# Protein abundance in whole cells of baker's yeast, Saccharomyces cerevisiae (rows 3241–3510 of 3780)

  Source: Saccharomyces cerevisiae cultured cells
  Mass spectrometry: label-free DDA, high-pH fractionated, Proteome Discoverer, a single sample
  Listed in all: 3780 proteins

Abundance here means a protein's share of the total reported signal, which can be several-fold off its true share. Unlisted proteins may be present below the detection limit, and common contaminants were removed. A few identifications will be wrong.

| gene name | name | amount (ppm) |
| --- | --- | --- |
| ATG13 | Autophagy-related protein 13 | 1.3 |
| SCO2 | Protein SCO2, mitochondrial | 1.3 |
| DCK1 | DOCK-like protein 1 | 1.3 |
| SEC2 | Rab guanine nucleotide exchange factor SEC2 | 1.3 |
| GEP3 | Genetic interactor of prohibitins 3, mitochondrial | 1.3 |
| FAB1 | 1-phosphatidylinositol 3-phosphate 5-kinase FAB1 | 1.3 |
| VHR1 | Transcription factor VHR1 | 1.3 |
| PRP9 | Pre-mRNA-splicing factor PRP9 | 1.3 |
| UGA3 | Transcriptional activator protein UGA3 | 1.3 |
| POP4 | RNases MRP/P 32.9 kDa subunit | 1.3 |
| IMP2' | Sugar utilization regulatory protein IMP2 | 1.3 |
| SPT20 | SAGA complex subunit SPT20 | 1.3 |
| GSY1 | Glycogen [starch] synthase isoform 1 | 1.3 |
| LUC7 | Protein LUC7 | 1.3 |
| SPC105 | Outer kinetochore KNL1 complex subunit SPC105 | 1.3 |
| MSN4 | Zinc finger protein MSN4 | 1.3 |
| RIM11 | Serine/threonine-protein kinase RIM11/MSD1 | 1.3 |
| KRE28 | Outer kinetochore KNL1 complex subunit KRE28 | 1.3 |
| CDC45 | Cell division control protein 45 | 1.3 |
| SSN3 | Meiotic mRNA stability protein kinase SSN3 | 1.3 |
| FAR11 | Factor arrest protein 11 | 1.2 |
| TFC3 | Transcription factor tau 138 kDa subunit | 1.2 |
| SMC5 | Structural maintenance of chromosomes protein 5 | 1.2 |
| SNA4 | Protein SNA4 | 1.2 |
| PIF1 | ATP-dependent DNA helicase PIF1 | 1.2 |
| AVT5 | Vacuolar amino acid transporter 5 | 1.2 |
| SPT2 | Protein SPT2 | 1.2 |
| MSS2 | Protein MSS2, mitochondrial | 1.2 |
| BUD31 | Pre-mRNA-splicing factor BUD31 | 1.2 |
| SEG2 | Eisosome protein SEG2 | 1.2 |
| YOR022C | Probable phospholipase YOR022C, mitochondrial | 1.2 |
| KCC4 | Probable serine/threonine-protein kinase KCC4 | 1.2 |
| AME1 | Inner kinetochore subunit AME1 | 1.2 |
| JJJ3 | Diphthamide biosynthesis protein 4 | 1.2 |
| INN1 | Ingression protein 1 | 1.2 |
| SLU7 | Pre-mRNA-splicing factor SLU7 | 1.2 |
| OPY1 | Pleckstrin homology domain protein OPY1 | 1.2 |
| CSA1 | CDC5 pindle pole body anchor protein 1 | 1.2 |
| AIM3 | Altered inheritance of mitochondria protein 3 | 1.2 |
| RGC1 | Regulator of the glycerol channel 1 | 1.2 |
| NUF2 | Kinetochore protein NUF2 | 1.2 |
| AEP2 | ATPase expression protein 2, mitochondrial | 1.2 |
| YDL180W | Uncharacterized membrane protein YDL180W | 1.2 |
| ECM2 | Pre-mRNA-splicing factor SLT11 | 1.2 |
| TGL5 | Triacylglycerol lipase 5 | 1.2 |
| POP8 | Ribonucleases P/MRP protein subunit POP8 | 1.2 |
| URH1 | Uridine nucleosidase | 1.2 |
| SLG1 | Protein SLG1 | 1.2 |
| STE11 | Serine/threonine-protein kinase STE11 | 1.2 |
| CTR3 | Copper transport protein CTR3 | 1.2 |
| YMR090W | UPF0659 protein YMR090W | 1.2 |
| CMR1 | DNA damage-binding protein CMR1 | 1.2 |
| COQ8 | Atypical kinase COQ8, mitochondrial | 1.2 |
| SSU72 | RNA polymerase II subunit A C-terminal domain phosphatase SSU72 | 1.2 |
| PKH3 | Serine/threonine-protein kinase PKH3 | 1.2 |
| TRI1 | Protein TRI1 | 1.2 |
| GMC1 | Putative multicopper oxidase GMC1 | 1.2 |
| YNG2 | Chromatin modification-related protein YNG2 | 1.2 |
| RRG9 | Required for respiratory growth protein 9, mitochondrial | 1.1 |
| CDC4 | Cell division control protein 4 | 1.1 |
| MRPL37 | Large ribosomal subunit protein mL54 | 1.1 |
| SEF1 | Putative transcription factor SEF1 | 1.1 |
| YLF2 | Obg-like ATPase homolog | 1.1 |
| YOR385W | Uncharacterized protein YOR385W | 1.1 |
| LTE1 | Guanine nucleotide exchange factor LTE1 | 1.1 |
| GYP8 | GTPase-activating protein GYP8 | 1.1 |
| YMR102C | WD repeat-containing protein YMR102C | 1.1 |
| SAP1 | Protein SAP1 | 1.1 |
| UBC12 | NEDD8-conjugating enzyme UBC12 | 1.1 |
| PKP1 | [Pyruvate dehydrogenase (acetyl-transferring)] kinase 1, mitochondrial | 1.1 |
| MGL2 | Monoacylglycerol lipase | 1.1 |
| MSO1 | Protein MSO1 | 1.1 |
| CEF1 | Pre-mRNA-splicing factor CEF1 | 1.1 |
| ENT4 | Epsin-4 | 1.1 |
| SIR4 | Regulatory protein SIR4 | 1.1 |
| FAR10 | Factor arrest protein 10 | 1.1 |
| TAM41 | Phosphatidate cytidylyltransferase, mitochondrial | 1.1 |
| CFD1 | Cytosolic Fe-S cluster assembly factor CFD1 | 1.1 |
| AIM25 | Altered inheritance rate of mitochondria protein 25 | 1.1 |
| SYN8 | Syntaxin-8 | 1.1 |
| DAM1 | DASH complex subunit DAM1 | 1.1 |
| IRC20 | Uncharacterized ATP-dependent helicase IRC20 | 1.1 |
| IBD2 | Protein IBD2 | 1.1 |
| TFC6 | Transcription factor tau 91 kDa subunit | 1.1 |
| BCK1 | Serine/threonine-protein kinase BCK1/SLK1/SSP31 | 1.1 |
| AXL1 | Putative protease AXL1 | 1.1 |
| SIP3 | Membrane-anchored lipid-binding protein SIP3 | 1.1 |
| PUF2 | mRNA-binding protein PUF2 | 1.1 |
| CLB3 | G2/mitotic-specific cyclin-3 | 1.1 |
| GIS4 | Protein GIS4 | 1.1 |
| DUR1,2 | Urea amidolyase | 1.1 |
| MRX9 | MIOREX complex component 9 | 1.1 |
| GLO4 | Hydroxyacylglutathione hydrolase, mitochondrial | 1.1 |
| YPL067C | Uncharacterized protein YPL067C | 1.1 |
| MRE11 | Double-strand break repair protein MRE11 | 1.1 |
| YUR1 | Probable mannosyltransferase YUR1 | 1.1 |
| SAL1 | Truncated non-functional calcium-binding mitochondrial carrier SAL1-1 | 1.1 |
| VPS3 | Vacuolar protein sorting-associated protein 3 | 1.1 |
| ROX1 | Repressor ROX1 | 1 |
| GYP1 | GTPase-activating protein GYP1 | 1 |
| CRT10 | Protein CRT10 | 1 |
| ARE1 | Sterol O-acyltransferase 1 | 1 |
| ECM3 | Protein ECM3 | 1 |
| DOT1 | Histone-lysine N-methyltransferase, H3 lysine-79 specific | 1 |
| GEF1 | Anion/proton exchange transporter GEF1 | 1 |
| MAG2 | E3 ubiquitin-protein ligase MAG2 | 1 |
| PFS2 | Polyadenylation factor subunit 2 | 1 |
| MTM1 | Mitochondrial carrier protein MTM1 | 1 |
| NNF2 | Protein NNF2 | 1 |
| VFA1 | VPS4-associated protein 1 | 1 |
| SYC1 | Protein SYC1 | 1 |
| ATG42 | Vacuolar serine-type carboxypeptidase ATG42 | 1 |
| OCA5 | Oxidant-induced cell-cycle arrest protein 5 | 1 |
| PKH2 | Serine/threonine-protein kinase PKH2 | 1 |
| SKO1 | CRE-binding bZIP protein SKO1 | 1 |
| EGO2 | Protein EGO2 | 1 |
| PEX3 | Peroxisomal biogenesis factor 3 | 0.99 |
| HFI1 | SAGA complex subunit HFI1 | 0.99 |
| TRS65 | Trafficking protein particle complex II-specific subunit 65 | 0.99 |
| RPC11 | DNA-directed RNA polymerase III subunit RPC10 | 0.99 |
| GPI12 | N-acetylglucosaminyl-phosphatidylinositol de-N-acetylase | 0.99 |
| GPM2 | Phosphoglycerate mutase 2 | 0.99 |
| RIT1 | tRNA A64-2'-O-ribosylphosphate transferase | 0.99 |
| INP52 | Polyphosphatidylinositol phosphatase INP52 | 0.98 |
| DFG5 | Mannan endo-1,6-alpha-mannosidase DFG5 | 0.98 |
| LRG1 | Rho-GTPase-activating protein LRG1 | 0.98 |
| SWI4 | Regulatory protein SWI4 | 0.98 |
| SWC3 | SWR1-complex protein 3 | 0.98 |
| DSC2 | DSC E3 ubiquitin ligase complex subunit 2 | 0.98 |
| ATG11 | Autophagy-related protein 11 | 0.98 |
| HSV2 | SVP1-like protein 2 | 0.98 |
| YBL081W | Uncharacterized protein YBL081W | 0.98 |
| ATG26 | Sterol 3-beta-glucosyltransferase | 0.98 |
| GTR1 | GTP-binding protein GTR1 | 0.98 |
| SCS3 | Acyl-coenzyme A diphosphatase SCS3 | 0.98 |
| WAR1 | Weak acid resistance protein 1 | 0.98 |
| PXL1 | Paxillin-like protein 1 | 0.97 |
| INO1 | Inositol-3-phosphate synthase | 0.96 |
| SAT4 | Serine/threonine-protein kinase HAL4/SAT4 | 0.96 |
| SEC10 | Exocyst complex component SEC10 | 0.96 |
| HOS4 | Protein HOS4 | 0.96 |
| VPS72 | Vacuolar protein sorting-associated protein 72 | 0.96 |
| MPS3 | Spindle pole body assembly component MPS3 | 0.95 |
| MBP1 | Transcription factor MBP1 | 0.95 |
| YNL011C | Uncharacterized protein YNL011C | 0.95 |
| YEL043W | Uncharacterized protein YEL043W | 0.95 |
| BUD16 | Putative pyridoxal kinase BUD16 | 0.95 |
| PPS1 | Dual specificity protein phosphatase PPS1 | 0.94 |
| ATX2 | Metal homeostasis factor ATX2 | 0.94 |
| MRF1 | Peptide chain release factor 1, mitochondrial | 0.94 |
| RAD30 | DNA polymerase eta | 0.94 |
| RIM4 | Meiotic activator RIM4 | 0.94 |
| ATG20 | Autophagy-related protein 20 | 0.94 |
| LIP2 | Octanoyltransferase, mitochondrial | 0.93 |
| TRS130 | Trafficking protein particle complex II-specific subunit 130 | 0.93 |
| RTC1 | Restriction of telomere capping protein 1 | 0.93 |
| RAD5 | DNA repair protein RAD5 | 0.93 |
| RIC1 | Guanine nucleotide exchange factor subunit RIC1 | 0.92 |
| YDL057W | Putative uncharacterized protein YDL057W | 0.92 |
| PDE1 | 3',5'-cyclic-nucleotide phosphodiesterase 1 | 0.92 |
| GDT1 | Divalent cation/proton antiporter GDT1 | 0.91 |
| YCR061W | Uncharacterized membrane protein YCR061W | 0.91 |
| SNP1 | U1 small nuclear ribonucleoprotein 70 kDa homolog | 0.91 |
| MTG2 | GTPase MTG2, mitochondrial | 0.91 |
| SMC6 | Structural maintenance of chromosomes protein 6 | 0.91 |
| SNF8 | Vacuolar-sorting protein SNF8 | 0.9 |
| GID7 | GID complex subunit 7 | 0.9 |
| MNL1 | ER degradation-enhancing alpha-mannosidase-like protein 1 | 0.9 |
| MED6 | Mediator of RNA polymerase II transcription subunit 6 | 0.89 |
| MMR1 | Mitochondrial MYO2 receptor-related protein 1 | 0.89 |
| DAP1 | Damage response protein 1 | 0.89 |
| IRE1 | Serine/threonine-protein kinase/endoribonuclease IRE1 | 0.89 |
| PUT3 | Proline utilization trans-activator | 0.88 |
| EMC10 | Endoplasmic reticulum membrane protein complex subunit 10 | 0.88 |
| NKP2 | Inner kinetochore subunit NKP2 | 0.88 |
| YIL161W | Uncharacterized protein YIL161W | 0.86 |
| GLD1 | Golgi/endosome-localized DSC protein 1 | 0.86 |
| VPS64 | Vacuolar protein sorting-associated protein 64 | 0.86 |
| KIN4 | Serine/threonine-protein kinase KIN4 | 0.86 |
| UBP8 | Ubiquitin carboxyl-terminal hydrolase 8 | 0.86 |
| YHR097C | Uncharacterized protein YHR097C | 0.86 |
| RAD4 | DNA repair protein RAD4 | 0.86 |
| NSE1 | Non-structural maintenance of chromosomes element 1 | 0.86 |
| MNL2 | Putative endoplasmic reticulum mannosidase MNL2 | 0.85 |
| DMA1 | E3 ubiquitin-protein ligase DMA1 | 0.85 |
| EUC1 | Transcription factor-like protein EUC1 | 0.84 |
| PRP40 | Pre-mRNA-processing protein PRP40 | 0.84 |
| SLN1 | Osmosensing histidine protein kinase SLN1 | 0.84 |
| MRPL36 | Large ribosomal subunit protein bL31m | 0.84 |
| YTA6 | Probable 26S proteasome subunit YTA6 | 0.84 |
| DIE2 | Dol-P-Glc:Glc(2)Man(9)GlcNAc(2)-PP-Dol alpha-1,2-glucosyltransferase | 0.83 |
| SPC72 | Gamma tubulin complex adapter SPC72 | 0.83 |
| POP6 | Ribonucleases P/MRP protein subunit POP6 | 0.83 |
| GPC1 | Glycerophosphocholine acyltransferase 1 | 0.83 |
| ESL2 | EST/SMG-like protein 2 | 0.83 |
| UAF30 | Upstream activation factor subunit UAF30 | 0.82 |
| LGE1 | Transcriptional regulatory protein LGE1 | 0.82 |
| YJL193W | Uncharacterized transporter YJL193W | 0.82 |
| YCR023C | Major facilitator superfamily domain-containing protein YCR023C | 0.82 |
| RGA2 | Rho-type GTPase-activating protein 2 | 0.82 |
| HAA1 | Transcriptional activator HAA1 | 0.82 |
| TAF7 | Transcription initiation factor TFIID subunit 7 | 0.81 |
| IES2 | Ino eighty subunit 2 | 0.81 |
| PRP46 | Pre-mRNA-splicing factor PRP46 | 0.81 |
| BSP1 | F-actin capping regulator BSP1 | 0.81 |
| MSK1 | Lysine--tRNA ligase, mitochondrial | 0.8 |
| GYP6 | GTPase-activating protein GYP6 | 0.8 |
| CCM1 | Mitochondrial 15S rRNA processing factor CCM1 | 0.8 |
| TPO2 | Polyamine transporter 2 | 0.79 |
| CAT5 | 5-demethoxyubiquinone hydroxylase, mitochondrial | 0.79 |
| ATG19 | Autophagy-related protein 19 | 0.79 |
| YDR239C | Uncharacterized protein YDR239C | 0.79 |
| YBL086C | Uncharacterized protein YBL086C | 0.78 |
| ICE2 | Protein ICE2 | 0.78 |
| EAR1 | Protein EAR1 | 0.78 |
| MAK32 | Protein MAK32 | 0.78 |
| YMR1 | Phosphoinositide 3-phosphatase | 0.77 |
| PCL8 | PHO85 cyclin-8 | 0.76 |
| TDA9 | Probable transcription factor TDA9 | 0.76 |
| GIS1 | Transcriptional activator/repressor GIS1 | 0.76 |
| OXR1 | Oxidation resistance protein 1 | 0.76 |
| HPC2 | Histone promoter control protein 2 | 0.76 |
| ANY1 | Scramblase ANY1 | 0.76 |
| PRP24 | U4/U6 snRNA-associated-splicing factor PRP24 | 0.75 |
| LRS4 | Monopolin complex subunit LRS4 | 0.75 |
| SPT23 | Protein SPT23 | 0.75 |
| YER079W | Uncharacterized protein YER079W | 0.75 |
| SHG1 | COMPASS component SHG1 | 0.75 |
| MED2 | Mediator of RNA polymerase II transcription subunit 2 | 0.74 |
| YBR220C | Uncharacterized membrane protein YBR220C | 0.74 |
| GRS2 | Glycine--tRNA ligase 2 | 0.73 |
| ART10 | Arrestin-related trafficking adapter 10 | 0.73 |
| PEX22 | Peroxisome assembly protein 22 | 0.72 |
| CDC23 | Anaphase-promoting complex subunit CDC23 | 0.72 |
| PPG1 | Serine/threonine-protein phosphatase PP2A-like PPG1 | 0.72 |
| HXT17 | Hexose transporter HXT17 | 0.72 |
| KTD1 | Protein-toxin resistance protein KTD1 | 0.72 |
| SPP382 | Pre-mRNA-splicing factor SPP382 | 0.72 |
| SAY1 | Steryl acetyl hydrolase 1 | 0.71 |
| ATE1 | Arginyl-tRNA--protein transferase 1 | 0.71 |
| COQ10 | Coenzyme Q-binding protein COQ10, mitochondrial | 0.71 |
| RAD2 | DNA repair protein RAD2 | 0.7 |
| RTT109 | Histone acetyltransferase RTT109 | 0.7 |
| YPL108W | Uncharacterized protein YPL108W | 0.7 |
| YEL1 | Guanine-nucleotide exchange factor YEL1 | 0.7 |
| EFM3 | Protein-lysine N-methyltransferase EFM3 | 0.69 |
| BNI4 | Protein BNI4 | 0.69 |
| ULP1 | Ubiquitin-like-specific protease 1 | 0.69 |
| DSC3 | DSC E3 ubiquitin ligase complex subunit 3 | 0.69 |
| FIN1 | Filament protein FIN1 | 0.69 |
| LRE1 | Laminarase-resistance protein LRE1 | 0.69 |
| NVJ1 | Nucleus-vacuole junction protein 1 | 0.68 |
| OKP1 | Inner kinetochore subunit OKP1 | 0.68 |
| NOP19 | Nucleolar protein 19 | 0.68 |
| YKL075C | Uncharacterized protein YKL075C | 0.68 |
| ATP23 | Mitochondrial inner membrane protease ATP23 | 0.68 |
| LSB6 | Phosphatidylinositol 4-kinase LSB6 | 0.68 |
| ARK1 | Actin-regulating kinase 1 | 0.67 |
| MLH1 | DNA mismatch repair protein MLH1 | 0.67 |
| YMR265C | Uncharacterized protein YMR265C | 0.67 |
| YDR132C | Uncharacterized protein YDR132C | 0.67 |
| STP2 | Transcription factor STP2 | 0.67 |
| NKP1 | Inner kinetochore subunit NKP1 | 0.67 |
| AIM22 | Putative lipoate-protein ligase A | 0.66 |
| CWC23 | Pre-mRNA-splicing factor CWC23 | 0.66 |
| AMS1 | Alpha-mannosidase | 0.66 |
| HIT1 | Protein HIT1 | 0.66 |
| EGH1 | Ergosteryl-beta-glucosidase | 0.66 |
| ROD1 | Protein ROD1 | 0.66 |
| OCA6 | Putative tyrosine-protein phosphatase OCA6 | 0.66 |